**Homo sapiens ZNF394 Zinc finger protein 394**

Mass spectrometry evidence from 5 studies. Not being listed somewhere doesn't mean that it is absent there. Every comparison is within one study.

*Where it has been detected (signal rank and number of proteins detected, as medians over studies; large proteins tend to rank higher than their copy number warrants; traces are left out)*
chorionic villi	rank 650 of 1500 (1 study)
decidua	rank 1300 of 1900 (1 study)

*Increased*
human HEK293T cells | MG132 vs DMSO in complete medium | 4.1-fold (n=4)
human HEK293T cells | MLN4924 vs DMSO in complete medium | 6.2-fold (n=4)
human HFFF-TERT fibroblasts | MG132 (from 2 h after infection) vs no MG132, in vaccinia virus infection at 12 h | 1.5-fold (n=3)
human HT-1080 fibrosarcoma cells | elesclomol with CuCl2 vs vehicle (DMSO) | 2.3-fold (n=3)